## Homo sapiens APOA5 Apolipoprotein A-V

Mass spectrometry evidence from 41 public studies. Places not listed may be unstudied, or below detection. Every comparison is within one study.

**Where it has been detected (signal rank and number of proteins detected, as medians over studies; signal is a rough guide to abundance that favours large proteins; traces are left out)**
- blood serum  rank 260 of 890 (2 studies, 250 to 260)
- Huh7 cells (Homo sapiens with Severe acute respiratory syndrome coronavirus 2)  rank 710 of 4200 (1 study)
- gastric cancer cell lines  rank 1200 of 7500 (1 study)
- blood plasma  rank 410 of 750 (8 studies, middle half 310 to 460)
- liver spheroids  rank 1400 of 5900 (1 study)
- hepatocyte spheroids  rank 1100 of 3200 (3 studies, 470 to 1200)
- surgical drain fluid  rank 1000 of 1700 (1 study)
- meninges  rank 1600 of 3100 (1 study)
- aortic valve  rank 2100 of 3800 (1 study)
- glomeruli  rank 2400 of 3800 (2 studies, 1100 to 3700)
- HepG2 cells  rank 3000 of 6000 (4 studies, 870 to 4900)
- liver  rank 3100 of 5600 (3 studies, 2200 to 4500)
- kidney  rank 3100 of 5400 (2 studies, 2900 to 3300)
- iPSC-derived retinal pigment epithelium  rank 3700 of 7600 (1 study)
- hepatocytes  rank 3200 of 5200 (2 studies, 3000 to 3400)
- A549 cells (Homo sapiens with Severe acute respiratory syndrome coronavirus 2)  rank 3100 of 4500 (1 study)

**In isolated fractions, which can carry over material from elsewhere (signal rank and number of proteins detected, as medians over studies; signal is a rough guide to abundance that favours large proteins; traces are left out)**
- blood plasma, depleted of abundant proteins  rank 190 of 2200 (3 studies, 170 to 260)
- MIHA cells, extracellular vesicles  rank 250 of 1800 (1 study)

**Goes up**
- acute-phase COVID-19 vs recovery phase [blood plasma proteins enriched on silica beads from COVID-19 patients]: 2x (n=16)
- first postoperative day vs before surgery [serum of patients undergoing elective major surgery]: 1.6x (n=20)
- dense deposit disease vs C3 glomerulonephritis [laser-microdissected glomeruli from formalin-fixed kidney biopsies of people]: 4.8x (n=12)
- serum-free substitute vs fetal bovine serum at seeding, 1 week culture [3D spheroids of primary human hepatocytes]: 1.6x (n=4)
- serum-free substitute vs fetal bovine serum at seeding, 2 weeks culture [3D spheroids of primary human hepatocytes]: 1.8x (n=4)
- serum-free substitute vs fetal bovine serum at seeding, 3 weeks culture [3D spheroids of primary human hepatocytes]: 2.3x (n=4)
- JMJD5 knockout vs wild type [human HepG2 cells]: 2.6x (n=3)
- temozolomide for 6 days vs untreated [human U251 glioblastoma cells under continuous temozolomide treatment]: 1.8x (n=5)
- reconditioning with whole blood vs decellularized [tissue-engineered human veins]: 2.9x (n=15)

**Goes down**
- PRMT6 knockout vs none, both in JMJD5 knockout cells [human HepG2 cells]: 1.7x (n=3)

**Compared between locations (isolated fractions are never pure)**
- hepatic stellate cells vs hepatocytes [Homo sapiens]: quantified only in Hepatocytes (n=3)
- liver sinusoidal endothelial cells vs hepatocytes [Homo sapiens]: quantified only in Hepatocytes (n=3)